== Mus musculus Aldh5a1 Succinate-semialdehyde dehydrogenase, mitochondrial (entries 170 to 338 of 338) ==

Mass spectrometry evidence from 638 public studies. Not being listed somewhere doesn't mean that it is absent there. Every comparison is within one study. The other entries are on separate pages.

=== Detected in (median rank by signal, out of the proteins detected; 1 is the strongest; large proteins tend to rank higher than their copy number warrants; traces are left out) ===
saliva — #1800 of 2700 (1 study)
lung tumor — #2500 of 5000 (2 studies, 1500 to 3500)
mIMCD-3 cells — #2500 of 5100 (2 studies)
GT1-7 cells — #2200 of 3700 (1 study)
Neuro-2a cells — #3100 of 7200 (2 studies, 3000 to 3200)
gastruloids — #2600 of 5000 (1 study)
LLC cells — #2700 of 5500 (1 study)
gonadal adipose tissue — #2900 of 6400 (1 study)
embryonic stem cells — #3000 of 5900 (12 studies, middle half 3000 to 3300)
head — #3000 of 5800 (1 study)
mesangial cells — #2300 of 3500 (1 study)
CD8+ T cells — #3700 of 7700 (2 studies, 3600 to 3700)
AML12 cells — #3200 of 5800 (2 studies, 2200 to 4200)
MH22a cells — #3300 of 6300 (1 study)
glomerular endothelial cells — #2700 of 4000 (1 study)
CGR8 cells — #3400 of 6000 (1 study)
spinal cord macrophages — #4100 of 8400 (1 study)
ML-1 cells — #3800 of 7000 (1 study)
spermatogonia — #3900 of 7300 (1 study)
primary myoblasts — #3700 of 6000 (1 study)
podocytes — #3600 of 5500 (2 studies, 2300 to 4900)
paw skin — #4100 of 6900 (2 studies, 4100 to 4200)
fibroblasts — #4500 of 7900 (1 study)
C2C12 cells — #4300 of 7200 (1 study)
embryonic fibroblasts — #4300 of 6900 (7 studies, 2400 to 5800)
blood progenitor cells — #4800 of 8300 (1 study)
NSC-34 cells — #4200 of 6300 (1 study)
CD4+ T cells — #4400 of 7100 (1 study)
pluripotent stem cells — #4500 of 7000 (1 study)
N9 microglia — #4300 of 6300 (1 study)
spleen — #5100 of 8500 (2 studies, 4700 to 5500)
spermatocytes — #4700 of 7000 (1 study)
Th2 cells — #4800 of 7100 (1 study)
IMG microglial cells — #5500 of 8100 (1 study)

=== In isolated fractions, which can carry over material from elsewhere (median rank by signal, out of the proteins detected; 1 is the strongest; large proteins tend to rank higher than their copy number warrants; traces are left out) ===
brain, mitochondria — #84 of 2400 (3 studies, 81 to 120)
striatum, synaptic mitochondria — #73 of 1000 (1 study)
hippocampus, FACS-sorted mossy fiber synaptosomes — #150 of 2400 (1 study)
cerebral cortex, synaptosomes — #250 of 6400 (2 studies, 150 to 360)
hippocampus, synaptosomes — #200 of 3900 (6 studies, 73 to 330)
synaptosomes — #160 of 2300 (2 studies, 120 to 200)
cerebral cortex, synaptic membranes — #120 of 1100 (1 study)
brain, synaptic vesicles — #200 of 3100 (1 study)
brain and spinal cord, myelin — #230 of 4400 (1 study)
inferior colliculus, synaptosome-enriched P2 fraction — #250 of 4700 (1 study)
prefrontal cortex, synaptic membranes — #210 of 3100 (1 study)
striatum, synaptosomes — #350 of 7800 (1 study)
brain, membranes — #240 of 3700 (4 studies, 72 to 310)
brain, synaptoneurosomes — #270 of 4300 (1 study)
cerebral cortex, synaptoneurosomes — #320 of 5500 (2 studies, 150 to 500)
brain, mitochondrial-derived vesicles — #82 of 330 (1 study)
striatum, synaptic membranes — #240 of 2700 (2 studies, 120 to 350)
hippocampus, P2 membrane fraction — #260 of 2900 (1 study)
hippocampus, autophagic vesicles — #210 of 1800 (1 study)
liver, mitochondria — #220 of 1800 (8 studies, middle half 200 to 390)
kidney, mitochondria — #180 of 1100 (2 studies, 160 to 200)
heart left ventricle, soluble fraction — #330 of 3800 (1 study)
liver, cytoplasm — #470 of 6600 (1 study)
hippocampus, synaptic membranes — #320 of 2900 (1 study)
kidney tubular epithelial cells, mitochondria — #220 of 1400 (1 study)
brain, myelin — #150 of 600 (2 studies, 120 to 180)
retina, membranes — #400 of 4200 (1 study)
striatum synaptosomes, synaptosomes — #330 of 2500 (1 study)
cerebellum, synaptic membranes — #360 of 3000 (1 study)
heart, mitochondria — #240 of 1300 (11 studies, middle half 210 to 290)
brain, extracellular vesicles — #370 of 2900 (2 studies, 260 to 490)
brain, synaptosomes — #320 of 1800 (1 study)
forebrain, integral membranes — #340 of 1900 (1 study)
cortical neuron soma, soma — #590 of 5800 (1 study)
primary hepatocytes, insoluble fraction — #390 of 2200 (1 study)
skeletal muscle, mitochondria — #280 of 1000 (1 study)
liver, extracellular vesicles — #320 of 1400 (1 study)
heart, membranes — #540 of 3800 (2 studies, 530 to 560)
brown adipose tissue, mitochondria — #300 of 1100 (4 studies, 210 to 330)
brain, nucleus — #490 of 3100 (1 study)
liver, nuclear extract — #730 of 6500 (1 study)
hippocampus, soluble fraction — #370 of 1500 (1 study)
cerebellar neurons, axons — #330 of 1100 (1 study)
kidney, nuclear extract — #840 of 7200 (1 study)
hippocampus, cytosol — #890 of 7800 (1 study)
cortical neuron neurites, neurites — #720 of 4500 (1 study)
frontal cortex, synaptosomes — #620 of 3000 (1 study)
kidney, extracted fraction — #550 of 2300 (1 study)
liver, membranes — #700 of 3500 (1 study)
cerebral cortex, cytosol — #1200 of 8200 (1 study)
pancreas, soluble fraction — #840 of 4000 (1 study)
spinal cord, insoluble fraction — #830 of 3800 (1 study)
gastrocnemius muscle, soluble fraction — #1000 of 4300 (1 study)
brown adipocytes, mitochondria — #880 of 3200 (1 study)
brain microvessels, microvascular fragments — #2200 of 9100 (1 study)

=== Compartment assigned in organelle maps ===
mitochondrion — cortical neurons, kidney, liver, tibialis anterior muscle, E14TG2a cells

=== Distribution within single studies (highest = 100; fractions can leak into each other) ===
liver mitochondria 100, kidney mitochondria 73, heart mitochondria 44, brown adipose tissue mitochondria 23
left ventricle 100, right ventricle 90, left atrium 39, right atrium 34
brain 100, kidney 57, liver 51
kidney 100, lung 7
microglia 100, cultured microglia 4, BV-2 cells 4
heart 100, brain 85, liver 49, kidney 48, down to lung 6
dorsal spinal cord 100, sciatic nerve 10, dorsal root ganglion 9, paw skin 5
fractions of 4T1 cells: motile vesicles 100, 2800 g pellet 19, blebbisomes 14, large extracellular vesicles 3, down to small extracellular vesicles 1

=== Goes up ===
voluntary wheel running vs sedentary, female mice at ZT4 — biceps femoris muscle of young mice — 1.6-fold (n=3)
voluntary wheel running vs sedentary, female mice at ZT16 — biceps femoris muscle of young mice — 1.8-fold (n=3)
4 weeks vs 1 week of age — brain of C57BL/6J mice — 2.8-fold (n=9)
Zbed6 knockout vs wild type — C2C12 mouse myoblast cells — 1.5-fold
Dot1l knockout vs wild type — mouse CD8 T cells activated and expanded in culture for 8 days — 4.9-fold (n=4)
SGC-0946 vs DMSO — mouse CD8 T cells activated and expanded in culture for 8 days — 2.9-fold (n=4)
D-alpha-hydroxybutyrate vs control — activated CD8+ T cells isolated from spleen and lymph nodes of mice — 2.9-fold (n=3)
Cstb knockout vs wild type — cerebellar synaptosomes of postnatal day 14 mice — 1.5-fold (n=5)
EGF + bFGF vs bFGF alone (10-day culture) — astrocytes cultured from postnatal cerebral cortex of C57BL/6J mice — 1.8-fold (n=4)
CYLD-deficient vs wild-type, day 3 of reprogramming — mouse embryonic fibroblasts and early iPSC colonies during reprogramming with Yamanaka factors — 2.4-fold (n=3)
CYLD-deficient vs wild-type, day 4 of reprogramming — mouse embryonic fibroblasts and early iPSC colonies during reprogramming with Yamanaka factors — 1.6-fold (n=3)
4 weeks vs 1 week of age — kidney of C57BL/6J mice — 2.4-fold (n=10)
NPLC0393 vs no NPLC0393, both with CCl4 — liver of male C57BL/6 mice — 1.4-fold (n=3)
IMT vs vehicle, both on a chow diet — liver tissue of adult male C57BL/6N mice on a chow diet — 1.6-fold (n=3)
IMT vs vehicle, both on a high-fat diet — liver tissue of adult male C57BL/6N mice on a high-fat diet — 1.5-fold (n=3)
4 weeks vs 1 week of age — liver of C57BL/6J mice — 1.8-fold (n=10)
4F mini-oocytes (day 21) vs in vivo fully grown oocytes — oocyte-like cells (mini-oocytes) induced in culture from mouse embryonic stem cells vs fully grown oocytes collected from ovaries of mice — 2.7-fold (n=3)
8F mini-oocytes (day 21) vs in vivo fully grown oocytes — oocyte-like cells (mini-oocytes) induced in culture from mouse embryonic stem cells vs fully grown oocytes collected from ovaries of mice — 1.8-fold (n=3)
4 weeks vs 1 week of age — spleen of C57BL/6J mice — 6-fold (n=10)
cold (5 °C) vs thermoneutral (30 °C), 3 weeks — subcutaneous white adipose tissue of male C57BL/6J mice — 2.6-fold (n=5)
Mov10l1 conditional knockout vs littermate control — testes of adult mice — 2.4-fold (n=5)
NHWD870 (4 mg/kg, 3 weeks) vs untreated — testis of six-week-old male C57 mice — 1.3-fold (n=3)

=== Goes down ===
high-fat diet vs normal chow diet — interscapular brown adipose tissue of mice — 1.5-fold (n=4)
FOXK1 overexpression vs empty vector, both activated with CD3/CD28 for 48 h — primary CD4+ T cells from mice transduced with a Foxk1 vector vs primary CD4+ T cells from mice transduced with an empty vector — 1.6-fold (n=4)
wild-type C. rodentium-attached cells (6 dpi) vs uninfected — EpCAM+ colonic epithelial cells sorted from distal colon of C57BL/6 mice — 1.7-fold (n=3)
CRM12 C. rodentium-attached cells (6 dpi) vs uninfected — EpCAM+ colonic epithelial cells sorted from distal colon of C57BL/6 mice — 1.4-fold (n=3)
24 h of epiblast-like cell induction vs untreated — mouse embryonic stem cells (E14TG2a) differentiated towards epiblast-like cells — 1.5-fold (n=4)
48 h of epiblast-like cell induction vs untreated — mouse embryonic stem cells (E14TG2a) differentiated towards epiblast-like cells — 2.7-fold (n=4)
serum/LIF steady state vs 2iL ground state — mouse E14Tg2a embryonic stem cells — 1.8-fold (n=3)
2iL to serum/LIF for 7 days vs 2iL — mouse E14Tg2a embryonic stem cells — 1.5-fold (n=3)
48 h vs 0 h — mouse embryonic stem cell-derived gastruloids — 1.7-fold (n=3)
72 h vs 0 h — mouse embryonic stem cell-derived gastruloids — 1.8-fold (n=3)
Rbm20-R636Q homozygous (DCM) vs wild type, both given PBS — hearts of mice — 1.4-fold (n=4)
Alpk3 W1538X mutant (control AAV9) vs wild type — hearts of adult C57BL/6J mice — 1.6-fold (n=5)
Rbm20 P635L knock-in vs wild type — NP-40 soluble fraction of left ventricles of 14-17 week old mice — 1.5-fold (n=6)
Rbm20 R636Q knock-in vs wild type — NP-40 soluble fraction of left ventricles of 14-17 week old mice — 1.6-fold (n=6)
unilateral ureteral obstruction vs sham operation — kidney of adult mice — 14-fold (n=5)
Apc/Smad4 intestinal cancer cachexia vs wild-type littermates, males — liver of C57BL/6N-background mice — 1.5-fold (n=2)
SEKI melanoma xenograft cachexia vs tumour-free controls, females — liver of BALB/c nude mice — 1.5-fold (n=2)
SEKI melanoma xenograft cachexia vs tumour-free controls, males — liver of BALB/c nude mice — 1.3-fold (n=2)
CCl4 vs olive oil control — liver of male C57BL/6 mice — 1.3-fold (n=3)
MYC-driven hepatocellular carcinoma (MYC on) vs normal liver (MYC off) — liver of LAP-tTA/tetO-MYC mice — 2.1-fold (n=9)
hepatocyte Tsc1 knockout with RagA GTP vs wild type — livers of adult female mice after 24 h fasting — 1.6-fold (n=4)
hepatocyte-specific Atg7 knockout vs control — cytoplasmic fraction of livers from 3-month-old C57BL/6 mice — 1.6-fold
bleomycin-induced fibrosis at day 28 vs healthy day 0 — lung tissue of mice — 1.5-fold (n=4)
Pkp2 conditional knockout vs control — right ventricle of mice — 1.6-fold (n=5)
high-fat diet, L-NAME and chronic hypoxia vs standard chow diet — right ventricle of adult mice — 1.6-fold (n=4)
high-fat diet vs control diet — visceral white adipose tissue of adult male C57BL/6 mice — 1.8-fold (n=6)

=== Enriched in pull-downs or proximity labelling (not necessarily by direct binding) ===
anti-α1 IP vs anti-Gria2/3 control IP — immunoprecipitates from mouse hippocampus extract — 13-fold (n=4)
anti-α1 IP vs anti-Gria2/3 control IP — immunoprecipitates from mouse olfactory bulb extract — 11-fold (n=4)

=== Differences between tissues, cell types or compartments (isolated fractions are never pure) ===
MoVes vs small EVs — extracellular vesicles from mouse 4T1 breast cancer cells — 520-fold higher (n=3)
MoVes vs large EVs — extracellular vesicles from mouse 4T1 breast cancer cells — 25-fold higher (n=3)
abscess interface vs cortex, 10 days post infection — Mus musculus — 30-fold lower (n=2)
pericentric heterochromatin vs whole nuclei, brain — Mus musculus brain — quantified only in brain nuclei (n=3)
brain capillary fraction vs whole brain lysate — Mus musculus — 3.2-fold lower (n=4)
cTECs vs mTECs — Mus musculus — 1.3-fold lower (n=3)
dorsal spinal cord vs dorsal root ganglia — Mus musculus — 11-fold higher (n=6)
heart vs brown adipose tissue — Mus musculus mitochondria — 2-fold higher (n=5)
heart vs skeletal muscle mitochondria, fed — Mus musculus mitochondria — 2.8-fold higher (n=5)
kidney vs brain — Mus musculus — 1.8-fold lower (n=2)
kidney vs brain — Mus musculus — 1.5-fold lower (n=2)
abscess vs cortex, 4 days post infection — Mus musculus — 4.3-fold lower (n=3)
left atrium vs left ventricle — heart tissue of mice — 2.6-fold lower (n=3)
liver vs heart — Mus musculus mitochondria — 2.2-fold higher (n=5)
liver vs brain — Mus musculus — 2-fold lower (n=2)
liver vs brain — Mus musculus — 1.4-fold lower (n=2)
lung vs kidney — Mus musculus — 15-fold lower (n=3)
lung vs liver, ZT7 — Mus musculus nuclear extract — 2.9-fold lower (n=3)
lung vs liver, ZT10 — Mus musculus nuclear extract — 11-fold lower (n=3)
right atrium vs right ventricle — heart tissue of mice — 2.5-fold lower (n=3)
tendon vs central muscle — soleus muscle of mice, dissected into parts — 1.9-fold lower (n=4)